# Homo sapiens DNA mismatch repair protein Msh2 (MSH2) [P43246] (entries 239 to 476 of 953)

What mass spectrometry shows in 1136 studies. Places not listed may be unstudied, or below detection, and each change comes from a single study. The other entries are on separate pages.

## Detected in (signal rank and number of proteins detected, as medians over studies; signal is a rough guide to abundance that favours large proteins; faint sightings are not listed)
- pancreatic stellate cells; no. 930 of 4200 (1 study)
- colorectal cancer organoids; no. 1100 of 6300 (2 studies, 610 to 1700)
- Kasumi-1 cells; no. 970 of 4500 (3 studies, 770 to 1200)
- KMS-34 cells; no. 1000 of 4700 (1 study)
- acute myeloid leukemia cells; no. 960 of 4300 (1 study)
- Panc 10.05 cells; no. 1100 of 5500 (1 study)
- glioblastoma cells; no. 1200 of 6400 (5 studies, 460 to 3300)
- peripheral blood mononuclear cells; no. 1200 of 6100 (4 studies, 910 to 3300)
- JJN-3 cells; no. 1400 of 8400 (1 study)
- DAOY cells; no. 1100 of 5900 (2 studies, 510 to 1800)
- vertebra bone marrow; no. 1100 of 5400 (1 study)
- HepAD38 cells; no. 990 of 4400 (1 study)
- BJ-5ta cells; no. 1200 of 6400 (1 study)
- BLM cells; no. 1300 of 7700 (1 study)
- peripheral blood AML blasts; no. 1100 of 5500 (1 study)
- LN-229 cells; no. 660 of 2000 (2 studies, 630 to 700)
- Huh1 cells; no. 1100 of 5900 (2 studies, 660 to 1600)
- retinal pigment epithelium; no. 1300 of 7100 (1 study)
- differentiated neural progenitor cells; no. 1200 of 5900 (1 study)
- BT-474 cells; no. 1200 of 5800 (4 studies, 220 to 1500)
- HEK293A cells; no. 1000 of 4400 (1 study)
- RPMI-8226 cells; no. 1100 of 4900 (3 studies, 440 to 1700)
- HBEC3-KT cells; no. 1000 of 4600 (1 study)
- tumor pericytes; no. 1100 of 5600 (1 study)
- HEK293 Flp-In cells; no. 1400 of 8400 (1 study)
- neurons; no. 1200 of 5800 (1 study)
- HL-60 cells; no. 1000 of 4600 (6 studies, 270 to 1600)
- peripheral blood leukocytes; no. 980 of 4100 (1 study)
- glioblastoma stem cells; no. 900 of 3400 (1 study)
- fibroblasts (Homo sapiens with human cytomegalovirus); no. 1300 of 6600 (1 study)
- patient-derived tumoroids; no. 1300 of 6600 (1 study)
- lentoid bodies; no. 1400 of 8700 (1 study)
- Hs 578T cells; no. 1200 of 5600 (2 studies, 410 to 1900)
- MCF7-TR cells; no. 870 of 3100 (1 study)
- SK-N-SH cells (Homo sapiens with Japanese encephalitis virus); no. 880 of 3200 (1 study)
- SK-N-SH cells; no. 900 of 3300 (1 study)
- RKO cells; no. 1200 of 5600 (8 studies, middle half 1000 to 1300)
- THP-1 cells; no. 1100 of 5000 (16 studies, middle half 980 to 1400)
- H441 cells; no. 1400 of 7600 (3 studies, 1400 to 1500)
- prostate cancer cells; no. 1300 of 7100 (3 studies, 1200 to 5500)
- CaOV3 cells; no. 1100 of 5000 (1 study)
- Ishikawa cells; no. 1200 of 5400 (2 studies, 470 to 1900)
- pancreatic cancer cells; no. 1300 of 6300 (3 studies, 920 to 1400)
- MCF-7 cells; no. 1100 of 4600 (30 studies, middle half 910 to 1200)
- RD cells (Homo sapiens with Enterovirus A71); no. 820 of 2600 (1 study)
- THP-1 cells (Homo sapiens with Semliki Forest virus); no. 1100 of 4900 (1 study)
- OCI-AML5 cells; no. 1200 of 5900 (1 study)
- BT-20 cells; no. 1300 of 6000 (2 studies, 900 to 1600)
- mesenchymal stem cells; no. 1300 of 6900 (2 studies, 800 to 1900)
- CD8+ CAR-T cells; no. 1300 of 6400 (1 study)
- pericytes; no. 1300 of 6500 (1 study)
- UPMM3 cells; no. 930 of 3200 (1 study)
- pericytes (Homo sapiens with Human immunodeficiency virus 1 with Severe acute respiratory syndrome coronavirus 2); no. 1300 of 6500 (1 study)
- OVCAR-8 cells; no. 1300 of 6000 (3 studies, 560 to 1600)
- B cells; no. 1100 of 4900 (2 studies, 750 to 1500)
- mammary xenograft tumor (Homo sapiens with Mus musculus); no. 1500 of 8100 (1 study)
- U251 cells; no. 1200 of 5400 (3 studies, 1100 to 1800)
- RT-112 cells; no. 840 of 2600 (2 studies)
- osteoblasts; no. 1400 of 7100 (1 study)
- HEL cells; no. 1200 of 5500 (1 study)
- NIH:OVCAR-3 cells; no. 1200 of 4900 (1 study)
- prostate cancer organoids; no. 1400 of 7100 (1 study)
- HPNE cells; no. 1200 of 4900 (1 study)
- SK-N-SH cells (Homo sapiens with West Nile virus); no. 950 of 3200 (1 study)
- WPMY-1 cells; no. 930 of 3100 (1 study)
- CHP-212 cells; no. 740 of 1900 (1 study)
- Mono-Mac-6 cells; no. 1300 of 6000 (1 study)
- MV4-11 cells; no. 1400 of 6300 (6 studies, 920 to 1600)
- HFFF-TERT fibroblasts (Homo sapiens with human cytomegalovirus); no. 1300 of 5800 (1 study)
- leukemic stem/progenitor cells; no. 1500 of 7800 (1 study)
- SQ20B cells; no. 980 of 3200 (1 study)
- MM.1S cells; no. 1300 of 5600 (8 studies, middle half 1000 to 1400)
- dermal microvascular endothelial cells; no. 1400 of 6700 (2 studies, 1100 to 1700)
- CD4+ CAR-T cells; no. 1200 of 5100 (1 study)
- breast; no. 1300 of 5900 (3 studies, 960 to 4000)
- brain organoids (Homo sapiens with Oropouche virus); no. 1300 of 5200 (1 study)
- HMy2.C1R cells; no. 1500 of 7700 (1 study)
- MM6 cells; no. 1300 of 5900 (1 study)
- SK-MEL-147 cells; no. 1600 of 8000 (1 study)
- Caki-1 cells; no. 920 of 2800 (2 studies, 680 to 1200)
- HFFF2 cells (Homo sapiens with Human betaherpesvirus 5); no. 1500 of 6800 (1 study)
- iPSC-derived astrocytes (Homo sapiens with JC polyomavirus); no. 1500 of 7600 (1 study)
- OMM2.5 cells; no. 1000 of 3400 (1 study)
- HK-2 cells (Homo sapiens with Severe acute respiratory syndrome coronavirus 2); no. 1200 of 4300 (1 study)
- CHLA-266 cells; no. 930 of 2700 (1 study)
- PC-3 cells; no. 1400 of 5800 (10 studies, middle half 1100 to 1700)
- RPTEC/TERT1 cells; no. 1000 of 3300 (2 studies, 910 to 1200)
- pericytes (Homo sapiens with Severe acute respiratory syndrome coronavirus 2); no. 1400 of 6500 (1 study)
- cortical plate; no. 920 of 2600 (1 study)
- MFM223 and MDA-MB-231 cells; no. 1500 of 6900 (1 study)
- 786-O cells; no. 730 of 1600 (1 study)
- WM239A cells; no. 1500 of 7200 (1 study)
- ES-2 cells; no. 1300 of 4800 (1 study)
- OVSAHO cells; no. 1300 of 5000 (1 study)
- SUM159PT cells; no. 1400 of 5600 (5 studies, 1200 to 2800)
- BE(2)-C cells; no. 1400 of 5400 (2 studies, 1100 to 1600)
- HCT116 cells; no. 1300 of 5300 (33 studies, middle half 1000 to 1700)
- OVCAR-3 cells; no. 1700 of 8700 (2 studies, 1400 to 2000)
- MDA-MB-231 cells; no. 1200 of 4600 (36 studies, middle half 800 to 1600)
- HepG2 cells; no. 1400 of 6000 (20 studies, middle half 940 to 1600)
- ARPE-19 cells; no. 1500 of 6600 (2 studies, 960 to 2000)
- enteroids; no. 1500 of 6300 (1 study)
- SW1710 cells; no. 930 of 2500 (1 study)
- frontal lobe; no. 1000 of 3000 (1 study)
- HD-MB03 cells; no. 1200 of 4300 (2 studies, 1100 to 1300)
- fibroblasts; no. 1600 of 7000 (4 studies, 1100 to 1700)
- A549 cells (Homo sapiens with Severe acute respiratory syndrome coronavirus 2); no. 1200 of 4100 (4 studies, 970 to 2200)
- H1299 cells; no. 1600 of 7300 (3 studies, 1500 to 2700)
- midbrain organoids; no. 1500 of 6300 (1 study)
- AsPC-1 cells; no. 1400 of 5300 (2 studies, 1200 to 1600)
- LS174T cells; no. 1300 of 4700 (2 studies, 1200 to 1400)
- RH36 cells; no. 1200 of 4300 (1 study)
- kidney organoids; no. 1200 of 3800 (2 studies, 820 to 1500)
- EA.hy926 cells; no. 1700 of 7900 (2 studies, 1400 to 2000)
- SCC61 cells; no. 1100 of 3300 (1 study)
- Huh7 xenograft tumor (Homo sapiens with Mus musculus); no. 1300 of 4400 (1 study)
- cancer-associated fibroblasts; no. 1600 of 6700 (2 studies, 900 to 2200)
- NCI-H2030 cells; no. 1400 of 5600 (2 studies, 1300 to 1600)
- ACHN cells; no. 1100 of 3400 (1 study)
- JHOC-5 cells; no. 1600 of 6900 (2 studies, 1300 to 1900)
- iPSC-derived neurons; no. 1600 of 6800 (6 studies, 680 to 2900)
- 451Lu cells; no. 1200 of 4000 (1 study)
- low-grade serous ovarian carcinoma cell lines; no. 1400 of 5500 (1 study)
- NCI-H838 cells; no. 1100 of 3100 (1 study)
- NCI-H1975 cells; no. 1400 of 5500 (2 studies, 1100 to 1800)
- RPE1 cells; no. 1100 of 3000 (5 studies, 690 to 1700)
- Panc-1 cells; no. 1500 of 5900 (7 studies, 550 to 2000)
- H460 cells; no. 1300 of 4800 (2 studies, 1200 to 1500)
- VL-17A cells; no. 1500 of 6100 (1 study)
- T47D cells; no. 1300 of 4300 (8 studies, middle half 870 to 1500)
- trophoblast stem cells; no. 1400 of 5200 (2 studies)
- NBL-S cells; no. 1200 of 3900 (1 study)
- cortical neurons; no. 900 of 2200 (1 study)
- thymus; no. 1100 of 3100 (1 study)
- cultured breast cell line; no. 1600 of 6900 (1 study)
- AC16 cells (Homo sapiens with Severe acute respiratory syndrome coronavirus 2); no. 1300 of 4400 (1 study)
- SUIT-2 cells; no. 940 of 2300 (2 studies, 870 to 1000)
- pelvis; no. 1400 of 5400 (1 study)
- bone marrow stromal stem cells; no. 1200 of 3700 (1 study)
- OE33 cells; no. 1300 of 4600 (2 studies, 1300 to 1400)
- pelvis bone marrow; no. 1500 of 5500 (1 study)
- U-87 MG cells; no. 1400 of 5200 (4 studies, 1200 to 1900)
- HaCaT cells; no. 1400 of 4900 (6 studies, 740 to 1700)
- MO3.13 cells; no. 890 of 2000 (3 studies, 490 to 1300)
- iPSC-derived cortical neurons; no. 1500 of 5500 (2 studies, 940 to 2000)
- JSQ-3 cells; no. 1100 of 3300 (1 study)
- AML cells; no. 1500 of 5800 (4 studies, 820 to 3400)
- ECRF24 cells; no. 1200 of 3300 (1 study)
- BxPC-3 cells; no. 1200 of 3300 (3 studies, 1200 to 1600)
- MRC-5 cells; no. 1400 of 4700 (2 studies, 910 to 1900)
- urothelial tumoroids; no. 1200 of 3800 (1 study)
- DKFZ-BT40 cells; no. 1500 of 5600 (1 study)
- OCI-AML2 cells; no. 1500 of 5200 (2 studies, 1200 to 1700)
- SW48 cells; no. 1200 of 3400 (1 study)
- KM12 cells; no. 1500 of 5500 (2 studies, 1300 to 1700)
- H4 cells; no. 1500 of 5100 (1 study)
- MCF10A cells; no. 1600 of 6000 (8 studies, middle half 1300 to 2200)
- NLF cells; no. 1200 of 3600 (1 study)
- NB1 cells; no. 1900 of 8300 (2 studies, 1300 to 2400)
- BEAS-2B cells; no. 1500 of 5100 (2 studies, 1400 to 1600)
- IMR-90 cells; no. 1800 of 7500 (1 study)
- placenta barrier model; no. 1700 of 7000 (1 study)
- UMRC-2 cells; no. 1000 of 2400 (1 study)
- epithelial cells; no. 1100 of 2900 (1 study)
- HPAF-II cells; no. 1500 of 4900 (1 study)
- vertebra; no. 1600 of 5700 (1 study)
- podocytes; no. 1100 of 2700 (2 studies, 890 to 1300)
- pancreatic neuroendocrine neoplasm; no. 1800 of 7000 (1 study)
- SK-HEP-1 cells; no. 1300 of 3600 (1 study)
- WM-266-4 cells; no. 1100 of 2500 (1 study)
- HCC1937 cells; no. 1400 of 4100 (1 study)
- kidney tubular epithelial cells; no. 2100 of 9200 (1 study)
- T2 cells; no. 1500 of 4700 (1 study)
- OKF6/TERT1 cells; no. 1400 of 4100 (1 study)
- UPMD2 cells; no. 1200 of 3200 (1 study)
- pluripotent stem cell-derived neurons; no. 1400 of 4100 (1 study)
- iPSC-derived myoblasts; no. 1700 of 5700 (1 study)
- Huh7 cells; no. 1900 of 7300 (10 studies, middle half 1300 to 2200)
- MEG-01 cells; no. 1900 of 7400 (1 study)
- BPH1 cells; no. 870 of 1600 (1 study)
- KURAMOCHI cells; no. 1600 of 5100 (1 study)
- colon organoids; no. 1300 of 3300 (3 studies, 820 to 1400)
- MOLM-13 cells; no. 1500 of 4800 (4 studies, 1400 to 1700)
- OPM-2 cells; no. 2000 of 8100 (1 study)
- HPAC cells; no. 1100 of 2400 (3 studies, 1000 to 1100)
- Caki-2 cells; no. 1300 of 3300 (1 study)
- iPSC-derived cardiomyocytes; no. 1700 of 6000 (7 studies, 370 to 2100)
- PC-3 and PC-3M cells; no. 1100 of 2600 (1 study)
- T cells; no. 1400 of 4000 (5 studies, 200 to 1600)
- SNU-387 cells; no. 1800 of 6300 (2 studies, 1700 to 1900)
- SK-N-BE(2)-C cells; no. 1500 of 4700 (1 study)
- HFE cells; no. 920 of 1700 (1 study)
- stem cell-derived cardiomyocyte aggregates; no. 1400 of 4000 (1 study)
- MUTZ-3 cells; no. 1500 of 4200 (1 study)
- CD4+CCR6+ T cells; no. 1600 of 5000 (1 study)
- hCMEC/D3 cells; no. 1700 of 5500 (2 studies, 1400 to 2000)
- MRC-5 cells (Homo sapiens with Simian adenovirus Y25 with Severe acute respiratory syndrome coronavirus 2); no. 1800 of 5900 (1 study)
- iPSC-derived dopaminergic neurons; no. 2100 of 8800 (1 study)
- CD8+ T cells; no. 1200 of 2900 (1 study)
- skin-derived mast cells; no. 1500 of 4100 (1 study)
- retina; no. 1500 of 4100 (2 studies, 1200 to 1700)
- renal proximal tubular epithelial cells (Homo sapiens with BK polyomavirus); no. 2000 of 7500 (1 study)
- colon; no. 1500 of 4300 (3 studies, 1200 to 2400)
- C3A cells; no. 1400 of 3400 (1 study)
- IMR-32 cells; no. 1300 of 3200 (1 study)
- KM12C cells; no. 1900 of 6800 (1 study)
- UPMM2 cells; no. 1300 of 3000 (1 study)
- induced neurons; no. 1800 of 5900 (5 studies, 270 to 2700)
- SCaBER cells; no. 1700 of 5400 (1 study)
- stem cell-derived islets; no. 1600 of 4700 (1 study)
- activated CD4+ T cells; no. 1400 of 3400 (1 study)
- LN-18 cells; no. 1100 of 2300 (1 study)
- renal proximal tubular epithelial cells; no. 2100 of 7500 (1 study)
- LP-1 cells; no. 2200 of 8100 (1 study)
- Capan-2 cells; no. 1200 of 2400 (3 studies, 1100 to 1400)
- iPSC-derived microglia; no. 2000 of 6700 (2 studies, 1500 to 2500)
- naive T cells; no. 1800 of 5400 (1 study)
- OE19 cells; no. 1400 of 3200 (1 study)
- chronic lymphocytic leukemia cells; no. 1500 of 3800 (3 studies, 1200 to 2100)
- diffuse intrinsic pontine glioma cells; no. 1300 of 2600 (1 study)
- SiHa cells (Homo sapiens with Human papillomavirus type 16); no. 1500 of 3900 (1 study)
- breast tumor; no. 1700 of 4600 (5 studies, 1500 to 2800)
- colon mucosa; no. 1700 of 4600 (2 studies, 80 to 3200)
- OCI-AML3 cells; no. 1600 of 4300 (3 studies, 1400 to 2000)
- choroid plexus organoids; no. 2000 of 6300 (1 study)
- MDA-MB-415 cells; no. 1600 of 4000 (1 study)
- RMG-1 cells; no. 1300 of 2500 (1 study)
- regulatory T cells; no. 1400 of 3100 (1 study)
- differentiated SH-SY5Y cells; no. 910 of 1300 (1 study)
- neuroepithelial stem cells; no. 1400 of 3200 (1 study)
- low-density neutrophils; no. 1400 of 3200 (1 study)
- urothelial cells; no. 2200 of 7500 (1 study)
- urothelial cells (Homo sapiens with BK polyomavirus); no. 2200 of 7500 (1 study)
- DU145 cells; no. 2000 of 6200 (2 studies, 1800 to 2200)
- conventional CD4+ T cells; no. 1400 of 3000 (1 study)
- metastatic pancreatic ductal adenocarcinoma tumor; no. 2100 of 7000 (1 study)
- NCH82 cells; no. 1300 of 2600 (1 study)
- HMEC-1 cells; no. 1500 of 3300 (1 study)